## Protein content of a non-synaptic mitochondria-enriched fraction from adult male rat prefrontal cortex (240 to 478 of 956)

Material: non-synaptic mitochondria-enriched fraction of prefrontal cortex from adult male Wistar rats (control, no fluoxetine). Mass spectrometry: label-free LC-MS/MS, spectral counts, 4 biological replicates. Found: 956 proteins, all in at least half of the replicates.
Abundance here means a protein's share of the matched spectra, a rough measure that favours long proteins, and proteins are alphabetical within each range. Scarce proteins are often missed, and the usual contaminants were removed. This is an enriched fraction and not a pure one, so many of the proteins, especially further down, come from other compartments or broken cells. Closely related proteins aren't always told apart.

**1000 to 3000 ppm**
- Succinate-semialdehyde dehydrogenase, mitochondrial (Aldh5a1) [P51650]  usual location: mitochondrion
- AP-2 complex subunit sigma (Ap2s1) [P62744]  usual location: cell membrane and membrane
- ATP synthase F(1) complex subunit gamma, mitochondrial (Atp5f1c) [P35435]  usual location: mitochondrion
- Complement component 1 Q subcomponent-binding protein, mitochondrial (C1qbp) [O35796]  usual location: mitochondrion and nucleus
- F-actin-capping protein subunit alpha-2 (Capza2) [Q3T1K5]
- T-complex protein 1 subunit epsilon (Cct5) [Q68FQ0]  usual location: cytoplasm and cytoskeleton
- Creatine kinase S-type, mitochondrial (Ckmt2/Ckmt1) [P09605]  usual location: mitochondrion
- Cytochrome c, testis-specific (Cyct/Cycs) [P10715]  usual location: mitochondrion
- EF-hand domain-containing protein D2 (Efhd2) [Q4FZY0]  usual location: membrane raft
- Glyoxalase domain-containing protein 4 (Glod4) [Q5I0D1]  usual location: mitochondrion
- Guanine nucleotide-binding protein G(i) subunit alpha-1 (Gnai1/Gnat3) [P10824]  usual location: nucleus and cytoplasm
- Guanine nucleotide-binding protein G(z) subunit alpha (Gnaz) [P19627]  usual location: membrane
- Glutathione S-transferase Mu 1 (Gstm1) [P04905]  usual location: cytoplasm
- Hemoglobin subunit alpha-1/2 (Hba1) [P01946]
- Iron-responsive element-binding protein 2 (Ireb2/Aco1) [Q62751]  usual location: cytoplasm
- Neural cell adhesion molecule L1 (L1cam) [Q05695]  usual location: cell membrane and cell projection
- Alpha-soluble NSF attachment protein (Napa) [P54921]  usual location: cell membrane
- Nck-associated protein 1 (Nckap1) [P55161]  usual location: cell membrane and cell projection
- Protein NDRG2 (Ndrg2) [Q8VBU2]  usual location: cytoplasm and perinuclear region
- Neuroplastin (Nptn) [P97546]  usual location: cell membrane and postsynaptic density
- NSFL1 cofactor p47 (Nsfl1c) [O35987]  usual location: nucleus and Golgi
- Opioid-binding protein/cell adhesion molecule (Opcml) [P32736]  usual location: cell membrane
- Serine/threonine-protein kinase PAK 1 (Pak1/Pak3) [P35465]  usual location: cytoplasm and cell junction
- Prosaposin (Psap) [P10960]  usual location: lysosome and secreted
- Proteasome subunit beta type-1 (Psmb1) [P18421]  usual location: cytoplasm and nucleus
- 26S proteasome non-ATPase regulatory subunit 1 (Psmd1) [O88761]
- Dihydropteridine reductase (Qdpr) [P11348]
- Ras-related protein Rab-2A (Rab2a) [P05712]  usual location: endoplasmic reticulum and melanosome
- Ras-related protein Rab-5A (Rab5a) [M0RC99]  usual location: cell membrane and early endosome membrane
- Ras-related protein Rab-6A (Rab6a) [Q9WVB1]  usual location: Golgi and cytoplasmic vesicle
- Reticulocalbin-2 (Rcn2) [Q62703]  usual location: endoplasmic reticulum
- Transforming protein RhoA (Rhoa) [P61589]  usual location: cell membrane and cytoplasm
- Succinate dehydrogenase [ubiquinone] flavoprotein subunit, mitochondrial (Sdha) [Q920L2]  usual location: mitochondrion
- S-phase kinase-associated protein 1 (Skp1) [Q6PEC4]
- Superoxide dismutase [Mn], mitochondrial (Sod2) [P07895]  usual location: mitochondrion
- Thimet oligopeptidase (Thop1) [P24155]  usual location: cytoplasm
- Polyubiquitin-B (Ubb/Rps27a/Uba52/…) [P0CG51]  usual location: cytoplasm and nucleus

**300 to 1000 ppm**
- Long-chain specific acyl-CoA dehydrogenase, mitochondrial (Acadl) [P15650]  usual location: mitochondrion
- Cytosolic acyl coenzyme A thioester hydrolase (Acot7) [Q64559]  usual location: cytoplasm and cytosol
- Long-chain-fatty-acid--CoA ligase ACSBG1 (Acsbg1) [Q924N5]  usual location: cytoplasm and cytoplasmic vesicle
- Actin, aortic smooth muscle (Acta2/Actg2/Actc1/…) [P62738]  usual location: cytoplasm and cytoskeleton
- Aminoacylase-1A (Acy1a/Acy1b) [Q6AYS7]  usual location: cytoplasm
- Beta-adducin (Add2) [Q05764]  usual location: cytoplasm and cytoskeleton
- Adenylate kinase isoenzyme 1 (Ak1) [P39069]  usual location: cytoplasm
- A-kinase anchor protein 5 (Akap5) [P24587]  usual location: postsynaptic recycling endosome membrane and cell projection
- Aldo-keto reductase family 1 member B1 (Akr1b1) [P07943]  usual location: cytoplasm
- Alpha-aminoadipic semialdehyde dehydrogenase (Aldh7a1) [Q64057]  usual location: cytoplasm and cytosol
- 4-trimethylaminobutyraldehyde dehydrogenase (Aldh9a1) [Q9JLJ3]  usual location: cytoplasm and cytosol
- Acidic leucine-rich nuclear phosphoprotein 32 family member A (Anp32a) [P49911]  usual location: nucleus and cytoplasm
- Annexin A5 (Anxa5) [P14668]
- AP-1 complex subunit beta-1 (Ap1b1) [P52303]  usual location: Golgi and cytoplasmic vesicle
- Amyloid-beta precursor protein (App) [P08592]  usual location: cell membrane and membrane
- ADP-ribosylation factor 3 (Arf3/Arf4/Arf1/…) [P61206]  usual location: Golgi and cytoplasm
- Actin-related protein 2/3 complex subunit 1A (Arpc1a) [Q99PD4]  usual location: cytoplasm and cytoskeleton
- Isoaspartyl peptidase/L-asparaginase (Asrgl1) [Q8VI04]  usual location: cytoplasm
- BAR/IMD domain-containing adapter protein 2 (Baiap2) [Q6GMN2]  usual location: cytoplasm and membrane
- Bleomycin hydrolase (Blmh) [P70645]  usual location: cytoplasm and cytoplasmic granule
- 3'(2'),5'-bisphosphate nucleotidase 1 (Bpnt1) [Q9Z1N4]
- Basigin (Bsg) [P26453]  usual location: cell membrane and photoreceptor inner segment
- Protein bassoon (Bsn) [O88778]  usual location: cytoplasm and presynaptic active zone
- Carbonic anhydrase 2 (Ca2) [P27139]  usual location: cytoplasm and cell membrane
- Cell adhesion molecule 1 (Cadm1) [Q6AYP5]  usual location: cell membrane and synapse
- Cell adhesion molecule 2 (Cadm2) [Q1WIM2]  usual location: cell membrane and synapse
- Cell adhesion molecule 3 (Cadm3) [Q1WIM3]  usual location: cell membrane and cell junction
- Cell adhesion molecule 4 (Cadm4) [Q1WIM1]  usual location: membrane
- Calretinin (Calb2) [P47728]  usual location: synapse and cell projection
- Carbonyl reductase [NADPH] 1 (Cbr1) [P47727]  usual location: cytoplasm
- Hsp90 co-chaperone Cdc37 (Cdc37) [Q63692]  usual location: cytoplasm
- Cell division control protein 42 homolog (Cdc42) [Q8CFN2]  usual location: cell membrane and midbody
- Clathrin light chain B (Cltb) [P08082]  usual location: cytoplasmic vesicle membrane and membrane
- UMP-CMP kinase (Cmpk1) [Q4KM73]  usual location: nucleus and cytoplasm
- CB1 cannabinoid receptor-interacting protein 1 (Cnrip1) [Q5M7A7]
- COP9 signalosome complex subunit 4 (Cops4) [Q68FS2]  usual location: cytoplasm and nucleus
- Carboxypeptidase E (Cpe) [P15087]  usual location: cytoplasmic vesicle and secretory vesicle
- Complexin-2 (Cplx2) [P84087]  usual location: cytoplasm and cytosol
- Catenin beta-1 (Ctnnb1) [Q9WU82]  usual location: cytoplasm and nucleus
- Cathepsin B (Ctsb) [P00787]  usual location: lysosome and melanosome
- Cathepsin D (Ctsd) [P24268]  usual location: lysosome and melanosome
- Src substrate cortactin (Cttn) [Q66HL2]  usual location: cytoplasm and cytoskeleton
- Acyl-CoA-binding protein (Dbi) [P11030]  usual location: endoplasmic reticulum and Golgi
- Drebrin-like protein (Dbnl) [Q9JHL4]  usual location: cytoplasm and cytoskeleton
- Dynactin subunit 1 (Dctn1) [P28023]  usual location: cytoplasm and cytoskeleton
- N(G),N(G)-dimethylarginine dimethylaminohydrolase 1 (Ddah1) [O08557]
- Dihydrolipoyllysine-residue acetyltransferase component of pyruvate dehydrogenase complex, mitochondrial (Dlat) [P08461]  usual location: mitochondrion
- Disks large homolog 1 (Dlg1) [Q62696]  usual location: cell membrane and basolateral cell membrane
- Disks large homolog 4 (Dlg4) [P31016]  usual location: cell membrane and postsynaptic density
- Dynamin-3 (Dnm3) [Q08877]  usual location: cytoplasm and cytoskeleton
- Destrin (Dstn) [Q7M0E3]
- Cytoplasmic dynein 1 heavy chain 1 (Dync1h1) [P38650]  usual location: cytoplasm and cytoskeleton
- Elongation factor 1-alpha 2 (Eef1a2) [P62632]  usual location: endoplasmic reticulum
- Elongation factor 1-delta (Eef1d) [Q68FR9]  usual location: nucleus
- EH domain-containing protein 3 (Ehd3) [Q8R491]  usual location: recycling endosome membrane and cell membrane
- Eukaryotic initiation factor 4A-III (Eif4a3/Eif4a2) [Q3B8Q2]  usual location: nucleus and cytoplasm
- Fatty acid-binding protein, heart (Fabp3) [P07483]  usual location: cytoplasm
- Fatty acid-binding protein, brain (Fabp7) [P55051]  usual location: cytoplasm
- Fumarylacetoacetase (Fah) [P25093]
- Peptidyl-prolyl cis-trans isomerase FKBP1A (Fkbp1a) [Q62658]  usual location: cytoplasm and cytosol
- Glycine--tRNA ligase (Gars1) [Q5I0G4]  usual location: cytoplasm and mitochondrion
- Glia maturation factor beta (Gmfb) [Q63228]
- Guanine nucleotide-binding protein G(q) subunit alpha (Gnaq) [P82471]  usual location: cell membrane and Golgi
- Guanine nucleotide-binding protein G(s) subunit alpha isoforms short (Gnas) [P63095]  usual location: cell membrane
- Guanine nucleotide-binding protein subunit beta-4 (Gnb4/Gnb2) [O35353]
- Guanine nucleotide-binding protein subunit beta-5 (Gnb5) [P62882]  usual location: membrane
- Glypican-1 (Gpc1) [P35053]  usual location: cell membrane and endosome
- Neuronal membrane glycoprotein M6-a (Gpm6a) [Q812E9]  usual location: cell membrane and cell projection
- Gelsolin (Gsn) [Q68FP1]  usual location: secreted and cytoplasm
- Glutathione S-transferase alpha-1 (Gsta1/Gsta2/Gsta3/…) [P00502]  usual location: cytoplasm
- Glutathione S-transferase Mu 5 (Gstm5) [Q9Z1B2]  usual location: cytoplasm
- Histone H2A.J (H2aj/H2az1/H2ac18/…) [A9UMV8]  usual location: nucleus and chromosome
- Hemoglobin subunit beta-1 (Hbb) [P02091]
- 3-hydroxyisobutyrate dehydrogenase, mitochondrial (Hibadh) [P29266]  usual location: mitochondrion
- Adenosine 5'-monophosphoramidase HINT1 (Hint1) [P62959]  usual location: cytoplasm and nucleus
- Heterogeneous nuclear ribonucleoproteins A2/B1 (Hnrnpa2b1) [A7VJC2]  usual location: nucleus and cytoplasm
- Heterogeneous nuclear ribonucleoprotein D0 (Hnrnpd) [Q9JJ54]  usual location: nucleus and cytoplasm
- Heterogeneous nuclear ribonucleoprotein H2 (Hnrnph2) [Q6AY09]  usual location: nucleus and nucleoplasm
- Heterogeneous nuclear ribonucleoprotein K (Hnrnpk) [P61980]  usual location: cytoplasm and nucleus
- Homer protein homolog 2 (Homer2/Homer1/Homer3) [O88801]  usual location: cytoplasm and cell membrane
- Neuron-specific calcium-binding protein hippocalcin (Hpca) [P84076]  usual location: cytoplasm and cytosol
- Hypoxanthine-guanine phosphoribosyltransferase (Hprt1) [P27605]  usual location: cytoplasm
- GTPase HRas (Hras) [P20171]  usual location: cell membrane and Golgi
- Hypoxia up-regulated protein 1 (Hyou1) [Q63617]  usual location: endoplasmic reticulum
- Isocitrate dehydrogenase [NADP], mitochondrial (Idh2) [P56574]  usual location: mitochondrion
- Protein IMPACT (Impact) [Q5GFD9]  usual location: cytoplasm
- Inositol-trisphosphate 3-kinase A (Itpka/Itpkb) [P17105]  usual location: cytoplasm and cytoskeleton
- Junction plakoglobin (Jup) [Q6P0K8]  usual location: cell junction and adherens junction
- LIM and SH3 domain protein 1 (Lasp1) [Q99MZ8]  usual location: cytoplasm and cell cortex
- Latexin (Lxn) [Q64361]  usual location: cytoplasm
- Myelin-associated glycoprotein (Mag) [P07722]  usual location: cell membrane and membrane raft
- Mitogen-activated protein kinase 1 (Mapk1) [P63086]  usual location: cytoplasm and cytoskeleton
- NADP-dependent malic enzyme (Me1) [P13697]  usual location: cytoplasm
- Myotrophin (Mtpn) [P62775]  usual location: cytoplasm and nucleus
- Myosin-10 (Myh10) [Q9JLT0]  usual location: cell projection and lamellipodium
- Nucleosome assembly protein 1-like 4 (Nap1l4) [Q5U2Z3]  usual location: nucleus and cytoplasm
- NAD(P)H-hydrate epimerase (Naxe) [B0BNM1]  usual location: mitochondrion and secreted
- Nucleolin (Ncl) [P13383]  usual location: nucleus and nucleolus
- Adaptin ear-binding coat-associated protein 1 (Necap1/Necap2) [P69682]  usual location: cytoplasmic vesicle and clathrin-coated vesicle membrane
- Neuronal growth regulator 1 (Negr1) [Q9Z0J8]  usual location: cell membrane
- Omega-amidase NIT2 (Nit2) [Q497B0]  usual location: cytoplasm
- Neurolysin, mitochondrial (Nln) [P42676]  usual location: mitochondrion and cytoplasm
- Nucleoside diphosphate kinase B (Nme2) [P19804]  usual location: cytoplasm and cell projection
- Nucleophosmin (Npm1) [P13084]  usual location: nucleus and nucleolus
- Neurexin-1 (Nrxn1) [Q63372]  usual location: presynaptic cell membrane
- Neurexin-3 (Nrxn3) [Q07310]  usual location: presynaptic cell membrane
- Neurotrimin (Ntm) [Q62718]  usual location: cell membrane
- 2-oxoglutarate dehydrogenase complex component E1 (Ogdh) [Q5XI78]  usual location: mitochondrion and nucleus
- Polyadenylate-binding protein 1 (Pabpc1) [Q9EPH8]  usual location: cytoplasm and stress granule
- cGMP-dependent 3',5'-cyclic phosphodiesterase (Pde2a) [Q01062]  usual location: cell membrane and cytoplasm
- Protein disulfide-isomerase A6 (Pdia6) [Q63081]  usual location: endoplasmic reticulum and cell membrane
- ATP-dependent 6-phosphofructokinase, liver type (Pfkl) [P30835]  usual location: cytoplasm
- Profilin-1 (Pfn1) [P62963]  usual location: cytoplasm and cytoskeleton
- Profilin-2 (Pfn2) [Q9EPC6]  usual location: cytoplasm and cytoskeleton
- 6-phosphogluconolactonase (Pgls) [P85971]  usual location: cytoplasm
- D-3-phosphoglycerate dehydrogenase (Phgdh) [O08651]
- Phosphatidylinositol transfer protein alpha isoform (Pitpna/Pitpnb) [P16446]  usual location: cytoplasm and nucleus
- Myelin proteolipid protein (Plp1) [P60203]  usual location: cell membrane and myelin membrane
- Serine/threonine-protein phosphatase PP1-beta catalytic subunit (Ppp1cb) [P62142]  usual location: cytoplasm and nucleus
- Serine/threonine-protein phosphatase 2A 65 kDa regulatory subunit A beta isoform (Ppp2r1b) [Q4QQT4]
- Serine/threonine-protein phosphatase 2A 55 kDa regulatory subunit B alpha isoform (Ppp2r2a/Ppp2r2c) [P36876]
- Serine/threonine-protein phosphatase 2B catalytic subunit beta isoform (Ppp3cb) [P20651]  usual location: cytoplasm
- Calcineurin subunit B type 1 (Ppp3r1) [P63100]  usual location: cytoplasm and cytosol
- Serine/threonine-protein phosphatase 5 (Ppp5c) [P53042]  usual location: nucleus and cytoplasm
- Thioredoxin-dependent peroxide reductase, mitochondrial (Prdx3) [Q9Z0V6]  usual location: mitochondrion and cytoplasm
- Prolyl endopeptidase (Prep) [O70196]  usual location: cytoplasm
- Prolyl endopeptidase-like (Prepl) [Q5HZA6]  usual location: cytoplasm and cytosol
- cAMP-dependent protein kinase catalytic subunit alpha (Prkaca) [P27791]  usual location: cytoplasm and cell membrane
- Peripherin (Prph/Vim/Des) [P21807]  usual location: cytoplasm and cytoskeleton
- Proteasome subunit alpha type-2 (Psma2) [P17220]  usual location: cytoplasm and nucleus
- Proteasome subunit alpha type-3 (Psma3) [P18422]  usual location: cytoplasm and nucleus
- Proteasome subunit alpha type-5 (Psma5) [P34064]  usual location: cytoplasm and nucleus
- Proteasome subunit beta type-2 (Psmb2) [P40307]  usual location: cytoplasm and nucleus
- Proteasome subunit beta type-3 (Psmb3) [P40112]  usual location: cytoplasm and nucleus
- Proteasome subunit beta type-5 (Psmb5) [P28075]  usual location: cytoplasm and nucleus
- 26S proteasome regulatory subunit 4 (Psmc1) [P62193]  usual location: cytoplasm and nucleus
- 26S proteasome regulatory subunit 6A (Psmc3) [Q63569]  usual location: cytoplasm and nucleus
- 26S proteasome non-ATPase regulatory subunit 11 (Psmd11) [F1LMZ8]  usual location: nucleus and cytoplasm
- 26S proteasome non-ATPase regulatory subunit 2 (Psmd2) [Q4FZT9]
- Transcriptional activator protein Pur-alpha (Pura) [P86252]  usual location: nucleus
- Transcriptional regulator protein Pur-beta (Purb) [Q68A21]  usual location: nucleus
- Ras-related protein Rab-11B (Rab11b/Rab11a) [O35509]  usual location: recycling endosome membrane and cytoplasmic vesicle
- Ras-related protein Rab-14 (Rab14) [P61107]  usual location: recycling endosome and early endosome membrane
- Ras-related protein Rab-18 (Rab18) [Q5EB77]  usual location: endoplasmic reticulum and Golgi
- Ras-related protein Rab-1B (Rab1b/Rab15) [P10536]  usual location: cytoplasm and membrane
- Ras-related protein Rab-3C (Rab3c) [P62824]  usual location: cell membrane
- Ras-related protein Rab-7a (Rab7a) [P09527]  usual location: cytoplasmic vesicle and phagosome membrane
- UV excision repair protein RAD23 homolog B (Rad23b) [Q4KMA2]  usual location: nucleus and cytoplasm
- GTP-binding nuclear protein Ran (Ran/Rasl2-9) [P62828]  usual location: nucleus and cytoplasm
- Ras-related protein Rap-1b (Rap1b) [Q62636]  usual location: cell membrane and cytoplasm
- Regulator of G-protein signaling 6 (Rgs6/Rgs7) [P49801]  usual location: cytoplasm and cytosol
- 2-iminobutanoate/2-iminopropanoate deaminase (Rida) [P52759]  usual location: cytoplasm and nucleus
- Aminopeptidase B (Rnpep) [O09175]  usual location: secreted
- Large ribosomal subunit protein uL11 (Rpl12) [P23358]  usual location: cytoplasm
- Large ribosomal subunit protein eL13 (Rpl13) [P41123]  usual location: cytoplasm
- Large ribosomal subunit protein eL27 (Rpl27) [P61354]  usual location: cytoplasm and cytosol
- Large ribosomal subunit protein uL4 (Rpl4) [P50878]  usual location: cytoplasm
- Large ribosomal subunit protein uL18 (Rpl5) [P09895]  usual location: cytoplasm and nucleus
- Large ribosomal subunit protein eL6 (Rpl6) [P21533]  usual location: cytoplasm and cytosol
- Small ribosomal subunit protein eS8 (Rps8) [P62243]  usual location: cytoplasm and membrane
- Small ribosomal subunit protein uS2 (Rpsa) [P38983]  usual location: cell membrane and cytoplasm
- Reticulon-1 (Rtn1) [Q64548]  usual location: endoplasmic reticulum and Golgi
- Reticulon-4 (Rtn4) [Q9JK11]  usual location: endoplasmic reticulum and cell membrane
- Protein RUFY3 (Rufy3) [Q5FVJ0]  usual location: cytoplasm and endomembrane system
- Protein S100-B (S100b) [P04631]  usual location: cytoplasm and nucleus
- Serine--tRNA ligase, cytoplasmic (Sars1) [Q6P799]  usual location: cytoplasm and nucleus
- Septin-2 (Septin2) [Q91Y81]  usual location: cytoplasm and cytoskeleton
- Neuronal-specific septin-3 (Septin3) [Q9WU34]  usual location: cytoplasm and cytoskeleton
- Protein SET (Set) [Q63945]  usual location: cytoplasm and cytosol
- Small glutamine-rich tetratricopeptide repeat-containing protein alpha (Sgta) [O70593]  usual location: cytoplasm and nucleus
- Endophilin-B2 (Sh3glb2) [Q5PPJ9]  usual location: cytoplasm
- Tyrosine-protein phosphatase non-receptor type substrate 1 (Sirpa) [P97710]  usual location: membrane
- NAD-dependent protein deacetylase sirtuin-2 (Sirt2) [Q5RJQ4]  usual location: nucleus and cytoplasm
- Excitatory amino acid transporter 4 (Slc1a6/Slc1a3) [O35921]  usual location: cell membrane
- Alpha-synuclein (Snca) [P37377]  usual location: cytoplasm and membrane
- Beta-synuclein (Sncb) [Q63754]  usual location: cytoplasm
- Staphylococcal nuclease domain-containing protein 1 (Snd1) [Q66X93]  usual location: cytoplasm and nucleus
- Hsc70-interacting protein (St13) [P50503]  usual location: cytoplasm
- Stathmin (Stmn1) [P13668]  usual location: cytoplasm and cytoskeleton
- Serine-threonine kinase receptor-associated protein (Strap) [Q5XIG8]  usual location: cytoplasm and nucleus
- Synaptic vesicle glycoprotein 2A (Sv2a) [Q02563]  usual location: presynapse and cytoplasmic vesicle
- Heterogeneous nuclear ribonucleoprotein Q (Syncrip) [Q7TP47]  usual location: nucleus and nucleoplasm
- Synaptophysin (Syp) [P07825]  usual location: cytoplasmic vesicle and secretory vesicle
- Transgelin-3 (Tagln3) [P37805]
- Transaldolase (Taldo1) [Q9EQS0]  usual location: nucleus and cytoplasm
- Serotransferrin (Tf) [P12346]  usual location: secreted
- Toll-interacting protein (Tollip) [A2RUW1]  usual location: cytoplasm and endosome
- Tropomyosin alpha-1 chain (Tpm1) [P04692]  usual location: cytoplasm and cytoskeleton
- Tubulin polymerization-promoting protein (Tppp) [D3ZQL7]  usual location: Golgi and cytoplasm
- Translationally-controlled tumor protein (Tpt1) [P63029]  usual location: cytoplasm
- Tubulin alpha-4A chain (Tuba4a) [Q5XIF6]  usual location: cytoplasm and cytoskeleton
- Elongation factor Tu, mitochondrial (Tufm) [P85834]  usual location: mitochondrion
- Twinfilin-1 (Twf1) [Q5RJR2]  usual location: cytoplasm and cytoskeleton
- Thioredoxin-like protein 1 (Txnl1) [Q920J4]  usual location: cytoplasm and nucleus
- Thioredoxin reductase 1, cytoplasmic (Txnrd1) [O89049]  usual location: cytoplasm
- Ubiquitin-conjugating enzyme E2 N (Ube2n) [Q9EQX9]
- Ubiquitin carboxyl-terminal hydrolase isozyme L3 (Uchl3) [Q91Y78]  usual location: cytoplasm
- Vesicle-associated membrane protein 3 (Vamp3/Vamp2) [P63025]  usual location: early endosome membrane and recycling endosome membrane
- Synaptic vesicle membrane protein VAT-1 homolog (Vat1) [Q3MIE4]  usual location: cytoplasm and mitochondrion
- Vinculin (Vcl) [P85972]  usual location: cell membrane and cell junction
- WD repeat-containing protein 7 (Wdr7) [Q9ERH3]
- Tyrosine--tRNA ligase, cytoplasmic (Yars1) [Q4KM49]  usual location: cytoplasm and nucleus